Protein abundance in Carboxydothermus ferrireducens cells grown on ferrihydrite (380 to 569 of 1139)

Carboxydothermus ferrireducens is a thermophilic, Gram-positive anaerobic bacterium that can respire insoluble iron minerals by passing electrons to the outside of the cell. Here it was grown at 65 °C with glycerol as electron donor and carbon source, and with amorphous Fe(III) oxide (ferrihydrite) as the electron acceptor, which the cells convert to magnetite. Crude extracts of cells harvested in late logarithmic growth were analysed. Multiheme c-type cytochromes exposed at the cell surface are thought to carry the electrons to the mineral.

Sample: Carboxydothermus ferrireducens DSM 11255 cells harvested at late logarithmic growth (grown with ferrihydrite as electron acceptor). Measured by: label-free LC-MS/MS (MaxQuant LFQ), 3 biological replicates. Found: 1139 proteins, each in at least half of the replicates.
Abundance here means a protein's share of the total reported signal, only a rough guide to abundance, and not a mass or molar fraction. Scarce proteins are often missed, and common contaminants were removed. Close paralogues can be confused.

2510417655 CarfeDRAFT_00010130 Methyl-accepting chemotaxis protein (2510417655CarfeDRAFT_00010130Methyl-acce): 0.025%; 2510416896 CarfeDRAFT_00002420 Rubrerythrin (2510416896CarfeDRAFT_00002420Rubrerythri): 0.025%; 2510416841 CarfeDRAFT_00001870 Carbon dioxide concentrating mechanism/carboxysome shell protein (2510416841CarfeDRAFT_00001870Carbondioxi): 0.025%; 2510417948 CarfeDRAFT_00013080 menaquinone biosynthesis decarboxylase, SCO4490 family (2510417948CarfeDRAFT_00013080menaquinone): 0.025%; 2510416957 CarfeDRAFT_00003060 Uncharacterized conserved protein containing a ferredoxin-like domain (2510416957CarfeDRAFT_00003060Uncharacter): 0.025%; 2510417429 CarfeDRAFT_00007860 Predicted membrane protein (DUF2078). (2510417429CarfeDRAFT_00007860Predictedme): 0.025%; 2510417010 CarfeDRAFT_00003610 glutamate 5-kinase (2510417010CarfeDRAFT_00003610glutamate5-): 0.025%; 2510417713 CarfeDRAFT_00010710 Predicted RNA-binding protein (2510417713CarfeDRAFT_00010710PredictedRN): 0.024%; 2510417555 CarfeDRAFT_00009120 thioredoxin-disulfide reductase (2510417555CarfeDRAFT_00009120thioredoxin): 0.024%; 2510417813 CarfeDRAFT_00011720 arginine repressor (2510417813CarfeDRAFT_00011720argininerep): 0.024%; 2510417735 CarfeDRAFT_00010940 Succinate dehydrogenase/fumarate reductase, flavoprotein subunit (2510417735CarfeDRAFT_00010940Succinatede): 0.024%; 2510418332 CarfeDRAFT_00016940 MoxR-like ATPases (2510418332CarfeDRAFT_00016940MoxR-likeAT): 0.024%; 2510416794 CarfeDRAFT_00001400 Type II secretory pathway, ATPase PulE/Tfp pilus assembly pathway, ATPase PilB (2510416794CarfeDRAFT_00001400TypeIIsecre): 0.024%; 2510418906 CarfeDRAFT_00022750 FAD binding domain. (2510418906CarfeDRAFT_00022750FADbindingd): 0.024%; 2510419080 CarfeDRAFT_00024490 phosphoribosylamine--glycine ligase (2510419080CarfeDRAFT_00024490phosphoribo): 0.024%; 2510417234 CarfeDRAFT_00005890 ROK family protein (putative glucokinase) (2510417234CarfeDRAFT_00005890ROKfamilypr): 0.024%; 2510419241 CarfeDRAFT_00026110 hypothetical protein (2510419241CarfeDRAFT_00026110hypothetica): 0.024%.
2510417531 CarfeDRAFT_00008880 hypothetical protein (2510417531CarfeDRAFT_00008880hypothetica): 0.023%; 2510416825 CarfeDRAFT_00001710 alanine racemase (2510416825CarfeDRAFT_00001710alaninerace): 0.023%; 2510417069 CarfeDRAFT_00004200 ribonuclease PH (2510417069CarfeDRAFT_00004200ribonucleas): 0.023%; 2510417030 CarfeDRAFT_00003810 Nitrate/TMAO reductases, membrane-bound tetraheme cytochrome c subunit (2510417030CarfeDRAFT_00003810Nitrate/TMA): 0.023%; 2510417384 CarfeDRAFT_00007410 signal recognition particle protein (2510417384CarfeDRAFT_00007410signalrecog): 0.023%; 2510418975 CarfeDRAFT_00023440 HutP. (2510418975CarfeDRAFT_00023440HutP.[Carbo): 0.023%; 2510416850 CarfeDRAFT_00001960 Aerobic-type carbon monoxide dehydrogenase, large subunit CoxL/CutL homologs (2510416850CarfeDRAFT_00001960Aerobic-typ): 0.023%; 2510417803 CarfeDRAFT_00011620 glutamate synthase (NADPH), homotetrameric (2510417803CarfeDRAFT_00011620glutamatesy): 0.023%; 2510417657 CarfeDRAFT_00010150 hypothetical protein (2510417657CarfeDRAFT_00010150hypothetica): 0.023%; 2510417957 CarfeDRAFT_00013170 Leucyl aminopeptidase (aminopeptidase T) (2510417957CarfeDRAFT_00013170Leucylamino): 0.023%; 2510417033 CarfeDRAFT_00003840 NapC/NirT cytochrome c family, N-terminal region. (2510417033CarfeDRAFT_00003840NapC/NirTcy): 0.023%; 2510417373 CarfeDRAFT_00007300 beta-ketoacyl-acyl-carrier-protein synthase II (2510417373CarfeDRAFT_00007300beta-ketoac): 0.023%; 2510417397 CarfeDRAFT_00007540 NADH:ubiquinone oxidoreductase subunit 1 (chain H) (2510417397CarfeDRAFT_00007540NADH:ubiqui): 0.023%; 2510417966 CarfeDRAFT_00013260 MIP family channel proteins (2510417966CarfeDRAFT_00013260MIPfamilych): 0.022%; 2510418741 CarfeDRAFT_00021080 argininosuccinate lyase (2510418741CarfeDRAFT_00021080argininosuc): 0.022%; 2510418264 CarfeDRAFT_00016260 Putative glycosyl/glycerophosphate transferases involved in teichoic acid biosynthesis TagF/TagB/EpsJ/RodC (2510418264CarfeDRAFT_00016260Putativegly): 0.022%; 2510419139 CarfeDRAFT_00025080 Predicted nucleic-acid-binding protein (contains the HHH domain) (2510419139CarfeDRAFT_00025080Predictednu): 0.022%.
2510418063 CarfeDRAFT_00014240 Flagellar GTP-binding protein (2510418063CarfeDRAFT_00014240FlagellarGT): 0.022%; 2510417798 CarfeDRAFT_00011570 Protein of unknown function (DUF322). (2510417798CarfeDRAFT_00011570Proteinofun): 0.022%; 2510418046 CarfeDRAFT_00014070 flagellar basal-body M-ring protein/flagellar hook-basal body protein (fliF) (2510418046CarfeDRAFT_00014070flagellarba): 0.022%; 2510419034 CarfeDRAFT_00024030 hypothetical protein (2510419034CarfeDRAFT_00024030hypothetica): 0.022%; 2510419251 CarfeDRAFT_00026210 DNA-directed RNA polymerase, omega subunit (2510419251CarfeDRAFT_00026210DNA-directe): 0.022%; 2510417345 CarfeDRAFT_00007020 GTP cyclohydrolase II/3,4-dihydroxy-2-butanone 4-phosphate synthase (2510417345CarfeDRAFT_00007020GTPcyclohyd): 0.022%; 2510417611 CarfeDRAFT_00009680 RND family efflux transporter, MFP subunit (2510417611CarfeDRAFT_00009680RNDfamilyef): 0.022%; 2510417733 CarfeDRAFT_00010920 adenylylsulfate kinase (apsK) (2510417733CarfeDRAFT_00010920adenylylsul): 0.022%; 2510419074 CarfeDRAFT_00024430 phosphofructokinase (2510419074CarfeDRAFT_00024430phosphofruc): 0.022%; 2510418997 CarfeDRAFT_00023660 threonine synthase (2510418997CarfeDRAFT_00023660threoninesy): 0.022%; 2510417282 CarfeDRAFT_00006380 Nucleoside diphosphate kinase (2510417282CarfeDRAFT_00006380Nucleosided): 0.022%; 2510418356 CarfeDRAFT_00017180 aspartate kinase, monofunctional class (2510418356CarfeDRAFT_00017180aspartateki): 0.021%; 2510417109 CarfeDRAFT_00004610 Dehydrogenases (flavoproteins) (2510417109CarfeDRAFT_00004610Dehydrogena): 0.021%; 2510416849 CarfeDRAFT_00001950 Aerobic-type carbon monoxide dehydrogenase, large subunit CoxL/CutL homologs (2510416849CarfeDRAFT_00001950Aerobic-typ): 0.021%; 2510417993 CarfeDRAFT_00013530 Xaa-Pro aminopeptidase (2510417993CarfeDRAFT_00013530Xaa-Proamin): 0.021%; 2510418934 CarfeDRAFT_00023030 5/3-nucleotidase SurE (2510418934CarfeDRAFT_000230305'/3'-nucle): 0.021%; 2510417281 CarfeDRAFT_00006370 Methyl-accepting chemotaxis protein (2510417281CarfeDRAFT_00006370Methyl-acce): 0.021%.
2510417943 CarfeDRAFT_00013030 seryl-tRNA(sec) selenium transferase (2510417943CarfeDRAFT_00013030seryl-tRNA(): 0.021%; 2510417176 CarfeDRAFT_00005290 Fe-S oxidoreductase (2510417176CarfeDRAFT_00005290Fe-Soxidore): 0.021%; 2510418783 CarfeDRAFT_00021500 ribosomal protein L16, bacterial/organelle (2510418783CarfeDRAFT_00021500ribosomalpr): 0.021%; 2510416765 CarfeDRAFT_00001110 NADPH-dependent FMN reductase. (2510416765CarfeDRAFT_00001110NADPH-depen): 0.021%; 2510417044 CarfeDRAFT_00003950 cell shape determining protein, MreB/Mrl family (2510417044CarfeDRAFT_00003950cellshapede): 0.02%; 2510417796 CarfeDRAFT_00011550 acetyl-CoA carboxylase, biotin carboxylase subunit (2510417796CarfeDRAFT_00011550acetyl-CoAc): 0.02%; 2510417667 CarfeDRAFT_00010250 Uncharacterized protein conserved in bacteria (2510417667CarfeDRAFT_00010250Uncharacter): 0.02%; 2510418889 CarfeDRAFT_00022580 uridylate kinase (2510418889CarfeDRAFT_00022580uridylateki): 0.02%; 2510419051 CarfeDRAFT_00024200 CRISPR type III-A/MTUBE-associated RAMP protein Csm4 (2510419051CarfeDRAFT_00024200CRISPRtypeI): 0.02%; 2510418995 CarfeDRAFT_00023640 ACT domain-containing protein (2510418995CarfeDRAFT_00023640ACTdomain-c): 0.02%; 2510418918 CarfeDRAFT_00022870 ATPase, P-type (transporting), HAD superfamily, subfamily IC/heavy metal translocating P-type ATPase (2510418918CarfeDRAFT_00022870ATPase): 0.02%; 2510417432 CarfeDRAFT_00007890 hypothetical protein (2510417432CarfeDRAFT_00007890hypothetica): 0.02%; 2510418794 CarfeDRAFT_00021610 tyrosyl-tRNA synthetase (2510418794CarfeDRAFT_00021610tyrosyl-tRN): 0.02%; 2510418488 CarfeDRAFT_00018510 aspartyl-tRNA synthetase, bacterial type (2510418488CarfeDRAFT_00018510aspartyl-tR): 0.02%; 2510418213 CarfeDRAFT_00015750 ribosome-binding factor A (2510418213CarfeDRAFT_00015750ribosome-bi): 0.02%; 2510419156 CarfeDRAFT_00025250 phosphoribosyl-ATP pyrophosphohydrolase (2510419156CarfeDRAFT_00025250phosphoribo): 0.02%; 2510416972 CarfeDRAFT_00003210 ribosomal protein S21 (2510416972CarfeDRAFT_00003210ribosomalpr): 0.02%.
2510417865 CarfeDRAFT_00012250 pyrroline-5-carboxylate reductase (2510417865CarfeDRAFT_00012250pyrroline-5): 0.02%; 2510417992 CarfeDRAFT_00013520 translation elongation factor P (2510417992CarfeDRAFT_00013520translation): 0.02%; 2510418747 CarfeDRAFT_00021140 N-acetyl-gamma-glutamyl-phosphate reductase, common form (2510418747CarfeDRAFT_00021140N-acetyl-ga): 0.019%; 2510417305 CarfeDRAFT_00006610 threonine dehydratase, medium form (2510417305CarfeDRAFT_00006610threoninede): 0.019%; 2510416893 CarfeDRAFT_00002390 Fe-S-cluster-containing hydrogenase components 2 (2510416893CarfeDRAFT_00002390Fe-S-cluste): 0.019%; 2510417528 CarfeDRAFT_00008850 glycine radical enzyme, YjjI family (2510417528CarfeDRAFT_00008850glycineradi): 0.019%; 2510419129 CarfeDRAFT_00024980 thymidylate synthase, flavin-dependent (2510419129CarfeDRAFT_00024980thymidylate): 0.019%; 2510419088 CarfeDRAFT_00024570 phosphoribosylaminoimidazole-succinocarboxamide synthase (2510419088CarfeDRAFT_00024570phosphoribo): 0.019%; 2510416854 CarfeDRAFT_00002000 Methenyl tetrahydrofolate cyclohydrolase (2510416854CarfeDRAFT_00002000Methenyltet): 0.019%; 2510418269 CarfeDRAFT_00016310 UTP-glucose-1-phosphate uridylyltransferase (2510418269CarfeDRAFT_00016310UTP-glucose): 0.019%; 2510418448 CarfeDRAFT_00018100 Acyl-CoA synthetases (AMP-forming)/AMP-acid ligases II (2510418448CarfeDRAFT_00018100Acyl-CoAsyn): 0.019%; 2510416933 CarfeDRAFT_00002810 methylglyoxal synthase (2510416933CarfeDRAFT_00002810methylglyox): 0.019%; 2510416787 CarfeDRAFT_00001330 shikimate 5-dehydrogenase (2510416787CarfeDRAFT_00001330shikimate5-): 0.019%; 2510418487 CarfeDRAFT_00018500 histidyl-tRNA synthetase (2510418487CarfeDRAFT_00018500histidyl-tR): 0.018%; 2510418930 CarfeDRAFT_00022990 Uncharacterized conserved protein (2510418930CarfeDRAFT_00022990Uncharacter): 0.018%; 2510417137 CarfeDRAFT_00004890 Uncharacterized protein conserved in bacteria (2510417137CarfeDRAFT_00004890Uncharacter): 0.018%, seen in 2 of 3; 2510418506 CarfeDRAFT_00018690 ABC-type antimicrobial peptide transport system, ATPase component (2510418506CarfeDRAFT_00018690ABC-typeant): 0.018%.
2510417570 CarfeDRAFT_00009270 Predicted Zn-dependent hydrolases of the beta-lactamase fold (2510417570CarfeDRAFT_00009270PredictedZn): 0.018%; 2510417446 CarfeDRAFT_00008030 succinate dehydrogenase and fumarate reductase iron-sulfur protein (2510417446CarfeDRAFT_00008030succinatede): 0.018%; 2510416998 CarfeDRAFT_00003480 leucyl-tRNA synthetase, eubacterial and mitochondrial family (2510416998CarfeDRAFT_00003480leucyl-tRNA): 0.018%; 2510418412 CarfeDRAFT_00017740 DNA polymerase I (2510418412CarfeDRAFT_00017740DNApolymera): 0.018%; 2510419054 CarfeDRAFT_00024230 CRISPR-associated protein Cas10/Csm1, subtype III-A/MTUBE (2510419054CarfeDRAFT_00024230CRISPR-asso): 0.018%; 2510417501 CarfeDRAFT_00008580 Pyruvate:ferredoxin oxidoreductase and related 2-oxoacid:ferredoxin oxidoreductases, gamma subunit (2510417501CarfeDRAFT_00008580Pyruvate:fe): 0.018%; 2510418076 CarfeDRAFT_00014370 Predicted polymerase, most proteins contain PALM domain, HD hydrolase domain and Zn-ribbon domain (2510418076CarfeDRAFT_00014370Predictedpo): 0.018%; 2510417074 CarfeDRAFT_00004250 methylaspartate mutase, E subunit (2510417074CarfeDRAFT_00004250methylaspar): 0.018%; 2510417762 CarfeDRAFT_00011210 hypothetical protein (2510417762CarfeDRAFT_00011210hypothetica): 0.018%; 2510416739 CarfeDRAFT_00000850 Rubrerythrin (2510416739CarfeDRAFT_00000850Rubrerythri): 0.018%; 2510417985 CarfeDRAFT_00013450 Multidrug resistance efflux pump (2510417985CarfeDRAFT_00013450Multidrugre): 0.018%; 2510417403 CarfeDRAFT_00007600 proton-translocating NADH-quinone oxidoreductase, chain N (2510417403CarfeDRAFT_00007600proton-tran): 0.018%; 2510418265 CarfeDRAFT_00016270 hypothetical protein (2510418265CarfeDRAFT_00016270hypothetica): 0.018%; 2510417756 CarfeDRAFT_00011150 adenylosuccinate synthase (2510417756CarfeDRAFT_00011150adenylosucc): 0.018%; 2510417967 CarfeDRAFT_00013270 Glycerol-3-phosphate responsive antiterminator (mRNA-binding) (2510417967CarfeDRAFT_00013270Glycerol-3-): 0.017%; 2510417433 CarfeDRAFT_00007900 hypothetical protein (2510417433CarfeDRAFT_00007900hypothetica): 0.017%; 2510417646 CarfeDRAFT_00010040 CTP synthase (2510417646CarfeDRAFT_00010040CTPsynthase): 0.017%.
2510417219 CarfeDRAFT_00005740 oligopeptide/dipeptide ABC transporter, ATP-binding protein, C-terminal domain (2510417219CarfeDRAFT_00005740oligopeptid): 0.017%; 2510418905 CarfeDRAFT_00022740 Heterodisulfide reductase, subunit B (2510418905CarfeDRAFT_00022740Heterodisul): 0.017%; 2510418989 CarfeDRAFT_00023580 ribosome-associated GTPase EngA (2510418989CarfeDRAFT_00023580ribosome-as): 0.017%; 2510417641 CarfeDRAFT_00009990 Coenzyme F390 synthetase (2510417641CarfeDRAFT_00009990CoenzymeF39): 0.017%; 2510417380 CarfeDRAFT_00007370 Cytosine deaminase and related metal-dependent hydrolases (2510417380CarfeDRAFT_00007370Cytosinedea): 0.017%; 2510416845 CarfeDRAFT_00001910 Carbon dioxide concentrating mechanism/carboxysome shell protein (2510416845CarfeDRAFT_00001910Carbondioxi): 0.017%; 2510418520 CarfeDRAFT_00018830 hypothetical protein (2510418520CarfeDRAFT_00018830hypothetica): 0.017%; 2510417784 CarfeDRAFT_00011430 glucosamine--fructose-6-phosphate aminotransferase (isomerizing) (2510417784CarfeDRAFT_00011430glucosamine): 0.017%; 2510418676 CarfeDRAFT_00020420 molybdenum cofactor synthesis domain (2510418676CarfeDRAFT_00020420molybdenumc): 0.017%; 2510418671 CarfeDRAFT_00020360 molybdenum cofactor synthesis domain (2510418671CarfeDRAFT_00020360molybdenumc): 0.017%; 2510419028 CarfeDRAFT_00023970 Tetratricopeptide repeat. (2510419028CarfeDRAFT_00023970Tetratricop): 0.017%; 2510417000 CarfeDRAFT_00003510 iojap-like ribosome-associated protein (2510417000CarfeDRAFT_00003510iojap-liker): 0.017%; 2510418699 CarfeDRAFT_00020650 uroporphyrin-III C-methyltransferase (2510418699CarfeDRAFT_00020650uroporphyri): 0.017%; 2510418344 CarfeDRAFT_00017060 6-phosphofructokinase (2510418344CarfeDRAFT_000170606-phosphofr): 0.017%; 2510418385 CarfeDRAFT_00017470 Predicted flavin-nucleotide-binding protein structurally related to pyridoxine 5-phosphate oxidase (2510418385CarfeDRAFT_00017470Predictedfl): 0.017%; 2510417643 CarfeDRAFT_00010010 Pyruvate:ferredoxin oxidoreductase and related 2-oxoacid:ferredoxin oxidoreductases, gamma subunit (2510417643CarfeDRAFT_00010010Pyruvate:fe): 0.017%; 2510418115 CarfeDRAFT_00014770 CO dehydrogenase maturation factor (2510418115CarfeDRAFT_00014770COdehydroge): 0.017%.
2510418334 CarfeDRAFT_00016960 bacillithiol biosynthesis deacetylase BshB1 (2510418334CarfeDRAFT_00016960bacillithio): 0.016%; 2510417278 CarfeDRAFT_00006340 Lipid A core - O-antigen ligase and related enzymes (2510417278CarfeDRAFT_00006340LipidAcore-): 0.016%; 2510417609 CarfeDRAFT_00009660 carbon-monoxide dehydrogenase, catalytic subunit (2510417609CarfeDRAFT_00009660carbon-mono): 0.016%; 2510419162 CarfeDRAFT_00025310 histidinol dehydrogenase (2510419162CarfeDRAFT_00025310histidinold): 0.016%; 2510417752 CarfeDRAFT_00011110 DNA-binding protein, YbaB/EbfC family (2510417752CarfeDRAFT_00011110DNA-binding): 0.016%; 2510416862 CarfeDRAFT_00002080 glutamine synthetase, type I (2510416862CarfeDRAFT_00002080glutaminesy): 0.016%; 2510417116 CarfeDRAFT_00004680 Uncharacterized conserved protein (2510417116CarfeDRAFT_00004680Uncharacter): 0.016%; 2510418342 CarfeDRAFT_00017040 acetyl-CoA carboxylase, carboxyl transferase, beta subunit (2510418342CarfeDRAFT_00017040acetyl-CoAc): 0.016%; 2510418343 CarfeDRAFT_00017050 acetyl-CoA carboxylase, carboxyl transferase, alpha subunit (2510418343CarfeDRAFT_00017050acetyl-CoAc): 0.016%; 2510418465 CarfeDRAFT_00018270 ABC-type branched-chain amino acid transport systems, ATPase component (2510418465CarfeDRAFT_00018270ABC-typebra): 0.016%; 2510417378 CarfeDRAFT_00007350 adenosylhomocysteinase (2510417378CarfeDRAFT_00007350adenosylhom): 0.016%; 2510417039 CarfeDRAFT_00003900 septum site-determining protein MinD (2510417039CarfeDRAFT_00003900septumsite-): 0.016%; 2510418505 CarfeDRAFT_00018680 helicase-exonuclease AddAB, AddA subunit, Firmicutes type (2510418505CarfeDRAFT_00018680helicase-ex): 0.016%; 2510417498 CarfeDRAFT_00008550 Membrane-bound serine protease (ClpP class) (2510417498CarfeDRAFT_00008550Membrane-bo): 0.016%; 2510417951 CarfeDRAFT_00013110 S-adenosylmethionine decarboxylase proenzyme, Bacillus form (2510417951CarfeDRAFT_00013110S-adenosylm): 0.016%; 2510417944 CarfeDRAFT_00013040 menaquinone biosynthesis protein, SCO4550 family (2510417944CarfeDRAFT_00013040menaquinone): 0.016%; 2510418654 CarfeDRAFT_00020180 deoxyribose-phosphate aldolase (2510418654CarfeDRAFT_00020180deoxyribose): 0.016%.
2510417538 CarfeDRAFT_00008950 Uncharacterized protein, 4-oxalocrotonate tautomerase homolog (2510417538CarfeDRAFT_00008950Uncharacter): 0.015%; 2510416939 CarfeDRAFT_00002870 dinuclear metal center protein, YbgI/SA1388 family (2510416939CarfeDRAFT_00002870dinuclearme): 0.015%; 2510418338 CarfeDRAFT_00017000 DNA-directed DNA polymerase III (polc) (2510418338CarfeDRAFT_00017000DNA-directe): 0.015%; 2510419033 CarfeDRAFT_00024020 phosphate ABC transporter, ATP-binding protein (2510419033CarfeDRAFT_00024020phosphateAB): 0.015%; 2510418730 CarfeDRAFT_00020970 Yip1 domain. (2510418730CarfeDRAFT_00020970Yip1domain.): 0.015%; 2510416954 CarfeDRAFT_00003020 glycyl-tRNA synthetase, tetrameric type, alpha subunit (2510416954CarfeDRAFT_00003020glycyl-tRNA): 0.015%; 2510418529 CarfeDRAFT_00018920 hypothetical protein (2510418529CarfeDRAFT_00018920hypothetica): 0.015%; 2510418109 CarfeDRAFT_00014710 Coenzyme F420-reducing hydrogenase, delta subunit (2510418109CarfeDRAFT_00014710CoenzymeF42): 0.015%; 2510419069 CarfeDRAFT_00024380 Multimeric flavodoxin WrbA (2510419069CarfeDRAFT_00024380Multimericf): 0.015%; 2510418537 CarfeDRAFT_00019000 hypothetical protein (2510418537CarfeDRAFT_00019000hypothetica): 0.015%; 2510418932 CarfeDRAFT_00023010 GTP cyclohydrolase I (2510418932CarfeDRAFT_00023010GTPcyclohyd): 0.015%; 2510417323 CarfeDRAFT_00006790 C-terminal peptidase (prc) (2510417323CarfeDRAFT_00006790C-terminalp): 0.015%; 2510416733 CarfeDRAFT_00000790 thioredoxin-disulfide reductase (2510416733CarfeDRAFT_00000790thioredoxin): 0.014%; 2510417651 CarfeDRAFT_00010090 transcription termination factor Rho (2510417651CarfeDRAFT_00010090transcripti): 0.014%; 2510417276 CarfeDRAFT_00006320 Tetratricopeptide repeat. (2510417276CarfeDRAFT_00006320Tetratricop): 0.014%; 2510419232 CarfeDRAFT_00026020 CRISPR-associated protein Cas5, N-terminal domain (2510419232CarfeDRAFT_00026020CRISPR-asso): 0.014%; 2510416792 CarfeDRAFT_00001380 Transcriptional regulator (2510416792CarfeDRAFT_00001380Transcripti): 0.014%.
2510419164 CarfeDRAFT_00025330 ATP phosphoribosyltransferase, regulatory subunit (2510419164CarfeDRAFT_00025330ATPphosphor): 0.014%; 2510418648 CarfeDRAFT_00020120 Ni,Fe-hydrogenase I large subunit (2510418648CarfeDRAFT_00020120Ni): 0.014%; 2510416804 CarfeDRAFT_00001500 Tfp pilus assembly protein PilN (2510416804CarfeDRAFT_00001500Tfppilusass): 0.014%; 2510418218 CarfeDRAFT_00015800 Uncharacterized protein conserved in bacteria (2510418218CarfeDRAFT_00015800Uncharacter): 0.014%; 2510417119 CarfeDRAFT_00004710 Periplasmic serine proteases (ClpP class) (2510417119CarfeDRAFT_00004710Periplasmic): 0.014%; 2510418322 CarfeDRAFT_00016840 HD superfamily phosphohydrolases (2510418322CarfeDRAFT_00016840HDsuperfami): 0.014%; 2510418631 CarfeDRAFT_00019950 DAK2 domain fusion protein YloV (2510418631CarfeDRAFT_00019950DAK2domainf): 0.014%; 2510417364 CarfeDRAFT_00007210 Predicted metal-binding, possibly nucleic acid-binding protein (2510417364CarfeDRAFT_00007210Predictedme): 0.014%; 2510417232 CarfeDRAFT_00005870 Predicted P-loop-containing kinase (2510417232CarfeDRAFT_00005870PredictedP-): 0.014%; 2510418809 CarfeDRAFT_00021770 translation initiation factor IF-3 (2510418809CarfeDRAFT_00021770translation): 0.014%; 2510418092 CarfeDRAFT_00014540 Glycosyltransferase (2510418092CarfeDRAFT_00014540Glycosyltra): 0.014%; 2510419187 CarfeDRAFT_00025570 transcription termination/antitermination factor NusG (2510419187CarfeDRAFT_00025570transcripti): 0.014%; 2510416818 CarfeDRAFT_00001640 Predicted Zn-dependent proteases and their inactivated homologs (2510416818CarfeDRAFT_00001640PredictedZn): 0.014%; 2510418805 CarfeDRAFT_00021730 K+ transport systems, NAD-binding component (2510418805CarfeDRAFT_00021730K+transport): 0.014%; 2510417106 CarfeDRAFT_00004580 Ferredoxin-thioredoxin reductase, catalytic subunit (2510417106CarfeDRAFT_00004580Ferredoxin-): 0.014%; 2510417682 CarfeDRAFT_00010400 ribosomal protein S18 (2510417682CarfeDRAFT_00010400ribosomalpr): 0.014%; 2510416767 CarfeDRAFT_00001130 Phosphate transport regulator (distant homolog of PhoU) (2510416767CarfeDRAFT_00001130Phosphatetr): 0.014%.
2510416967 CarfeDRAFT_00003160 uncharacterized domain HDIG (2510416967CarfeDRAFT_00003160uncharacter): 0.014%; 2510416909 CarfeDRAFT_00002560 thiamine biosynthesis protein ThiC (2510416909CarfeDRAFT_00002560thiaminebio): 0.014%; 2510418616 CarfeDRAFT_00019800 uncharacterized domain HDIG (2510418616CarfeDRAFT_00019800uncharacter): 0.014%; 2510417802 CarfeDRAFT_00011610 2-polyprenylphenol hydroxylase and related flavodoxin oxidoreductases (2510417802CarfeDRAFT_000116102-polypreny): 0.013%; 2510419248 CarfeDRAFT_00026180 Uncharacterized stress-induced protein (2510419248CarfeDRAFT_00026180Uncharacter): 0.013%; 2510418292 CarfeDRAFT_00016540 ribose 5-phosphate isomerase B (2510418292CarfeDRAFT_00016540ribose5-pho): 0.013%; 2510417509 CarfeDRAFT_00008660 Imidazolonepropionase and related amidohydrolases (2510417509CarfeDRAFT_00008660Imidazolone): 0.013%; 2510417377 CarfeDRAFT_00007340 5-deoxy-5-methylthioadenosine phosphorylase (2510417377CarfeDRAFT_000073405'-deoxy-5'): 0.013%; 2510417198 CarfeDRAFT_00005530 dihydropteroate synthase (2510417198CarfeDRAFT_00005530dihydropter): 0.013%; 2510417211 CarfeDRAFT_00005660 hypothetical protein (2510417211CarfeDRAFT_00005660hypothetica): 0.013%; 2510416875 CarfeDRAFT_00002210 Predicted glutamine amidotransferases (2510416875CarfeDRAFT_00002210Predictedgl): 0.013%; 2510419075 CarfeDRAFT_00024440 Acyl-CoA dehydrogenases (2510419075CarfeDRAFT_00024440Acyl-CoAdeh): 0.013%; 2510418336 CarfeDRAFT_00016980 Fe2+/Zn2+ uptake regulation proteins (2510418336CarfeDRAFT_00016980Fe2+/Zn2+up): 0.013%; 2510417191 CarfeDRAFT_00005440 Glycine/sarcosine/betaine reductase component B subunits. (2510417191CarfeDRAFT_00005440Glycine/sar): 0.013%; 2510418453 CarfeDRAFT_00018150 Acyl-CoA dehydrogenases (2510418453CarfeDRAFT_00018150Acyl-CoAdeh): 0.013%; 2510418047 CarfeDRAFT_00014080 flagellar motor switch protein FliG (2510418047CarfeDRAFT_00014080flagellarmo): 0.013%; 2510418727 CarfeDRAFT_00020940 ABC-type antimicrobial peptide transport system, permease component (2510418727CarfeDRAFT_00020940ABC-typeant): 0.013%.
2510418407 CarfeDRAFT_00017690 Reovirus sigma C capsid protein. (2510418407CarfeDRAFT_00017690Reovirussig): 0.013%; 2510416960 CarfeDRAFT_00003090 Fe-S oxidoreductase (2510416960CarfeDRAFT_00003090Fe-Soxidore): 0.012%; 2510418909 CarfeDRAFT_00022780 Coenzyme F420-reducing hydrogenase, delta subunit (2510418909CarfeDRAFT_00022780CoenzymeF42): 0.012%.